# Lipids in cecal contents of C57BL/6J mice on chow

C57BL/6J mice on standard chow were sampled for cecal contents. Lipids were extracted in isopropanol and measured by reversed-phase LC-MS in positive mode. These contents combine dietary residue, biliary lipids, sloughed host cells and bacteria.

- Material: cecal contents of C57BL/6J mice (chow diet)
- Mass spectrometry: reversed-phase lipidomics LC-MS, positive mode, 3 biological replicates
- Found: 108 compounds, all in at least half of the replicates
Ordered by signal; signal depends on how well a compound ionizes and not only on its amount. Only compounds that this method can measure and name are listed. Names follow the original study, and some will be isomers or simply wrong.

| rank | name | seen in |
| --- | --- | --- |
| 1 | TG 51:2 | 3/3 |
| 2 | PC 34:2 | 3/3 |
| 3 | PC 34:1 | 3/3 |
| 4 | PC 36:4 | 3/3 |
| 5 | PC 36:3 | 3/3 |
| 6 | PC 16:0_20:4 | 3/3 |
| 7 | PC 36:2 | 3/3 |
| 8 | TG 53:2 | 3/3 |
| 9 | TG 51:1 | 3/3 |
| 10 | PS 36:0 | 3/3 |
| 11 | TG 51:3 | 3/3 |
| 12 | SM 18:1;O2/16:0 | 3/3 |
| 13 | PC 36:1 | 3/3 |
| 14 | PS 36:2 | 3/3 |
| 15 | PE 36:4 | 3/3 |
| 16 | PC 32:0 | 3/3 |
| 17 | PE 34:2 | 3/3 |
| 18 | TG 51:0 | 3/3 |
| 19 | LPC 16:0 | 3/3 |
| 20 | LPC 18:0 | 3/3 |
| 21 | PS 18:0_22:6 | 3/3 |
| 22 | PC 38:6 | 3/3 |
| 23 | PC 32:1 | 3/3 |
| 24 | PE 38:4 | 3/3 |
| 25 | PC 34:3 | 3/3 |
| 26 | PC P-34:1 or PC O-34:2 | 3/3 |
| 27 | PC 38:4 | 3/3 |
| 28 | SM 18:1;O2/24:1 | 3/3 |
| 29 | TG 53:3 | 3/3 |
| 30 | PE P-34:1 or PE O-34:2 | 3/3 |
| 31 | PC 34:0 | 3/3 |
| 32 | PC P-34:1 | 3/3 |
| 33 | PE 36:2 | 3/3 |
| 34 | PE 36:1 | 3/3 |
| 35 | TG 55:2 | 3/3 |
| 36 | CE 18:2 | 3/3 |
| 37 | SM 18:1;O2/24:0 | 3/3 |
| 38 | PE 38:2 | 3/3 |
| 39 | PS 36:1 | 3/3 |
| 40 | PC 40:9 | 3/3 |
| 41 | SM 18:1;O2/22:0 | 3/3 |
| 42 | PC 40:6 | 3/3 |
| 43 | PE P-36:1 or PE O-36:2 | 3/3 |
| 44 | TG 49:1 | 3/3 |
| 45 | LPE 18:0 | 3/3 |
| 46 | Cer 18:1;O2/16:0 | 3/3 |
| 47 | LPC 20:3 | 3/3 |
| 48 | PE P-40:6 or PE O-40:7 | 3/3 |
| 49 | PE P-38:6 or PE O-38:7 | 3/3 |
| 50 | PC P-34:2 or PC O-34:3 | 3/3 |
| 51 | PE P-36:2 or PE O-36:3 | 3/3 |
| 52 | LPC 18:1 | 3/3 |
| 53 | PC P-16:0/20:4 or PC O-16:1/20:4 | 3/3 |
| 54 | PC 38:3 | 3/3 |
| 55 | TG 49:2 | 3/3 |
| 56 | SM 18:1;O2/18:0 | 3/3 |
| 57 | LPC 18:2 | 3/3 |
| 58 | PE 36:3 | 3/3 |
| 59 | Sphingosine | 3/3 |
| 60 | PS 34:0 | 3/3 |
| 61 | CE 18:1 | 3/3 |
| 62 | CE 20:3 | 3/3 |
| 63 | PE 40:6 | 3/3 |
| 64 | PC 30:0 | 3/3 |
| 65 | PC P-36:1 or PC O-36:2 | 3/3 |
| 66 | PE 32:1 | 3/3 |
| 67 | Cer 18:1;O2/24:0 | 3/3 |
| 68 | TG 49:0 | 3/3 |
| 69 | TG 47:0 | 3/3 |
| 70 | PC 38:2 | 3/3 |
| 71 | TG 55:3 | 3/3 |
| 72 | PC 32:2 | 3/3 |
| 73 | CE 22:6 | 3/3 |
| 74 | TG 47:1 | 3/3 |
| 75 | Cer 18:1;O2/24:1 | 3/3 |
| 76 | PE 38:6 | 3/3 |
| 77 | PC P-38:5 or PC O-38:6 | 3/3 |
| 78 | LPE 16:0 | 3/3 |
| 79 | Cer 18:1;O2/22:0 | 3/3 |
| 80 | PE P-34:2 or PE O-34:3 | 3/3 |
| 81 | PE 34:0 | 3/3 |
| 82 | PE P-36:3 or PE O-36:4 | 2/3 |
| 83 | TG 45:0 | 3/3 |
| 84 | TG 49:3 | 3/3 |
| 85 | PC 36:0 | 3/3 |
| 86 | PS 34:1 | 3/3 |
| 87 | PC P-36:0 or PC O-36:1 | 2/3 |
| 88 | PE 32:0 | 3/3 |
| 89 | SM 18:1;O2/14:0 | 3/3 |
| 90 | CE 20:5 | 3/3 |
| 91 | PS 38:4 | 2/3 |
| 92 | CE 18:0 | 3/3 |
| 93 | TG 47:2 | 3/3 |
| 94 | CE 18:3 | 2/3 |
| 95 | CE 20:4 | 3/3 |
| 96 | TG 45:1 | 3/3 |
| 97 | PE 36:0 | 3/3 |
| 98 | CE 16:0 | 3/3 |
| 99 | PC P-38:6 or PC O-38:7 | 2/3 |
| 100 | PC P-36:3 or PC O-36:4 | 2/3 |
| 101 | LPE 18:2 | 3/3 |
| 102 | CE 22:5 | 3/3 |
| 103 | PI 38:4 | 2/3 |
| 104 | LPE 18:1 | 3/3 |
| 105 | SM 18:1;O2/16:1 | 2/3 |
| 106 | LPC 16:1 | 3/3 |
| 107 | LPC 14:0 | 3/3 |
| 108 | PE 38:5 | 2/3 |

The top of the list mixes triacylglycerols with odd total carbon numbers and common diacyl phosphatidylcholines such as PC 34:2, 34:1 and 36:4. Phosphatidylserines such as PS 36:0 and PS 36:2 also appear fairly high. Lipid classes ionise differently, so ranks between classes are approximate.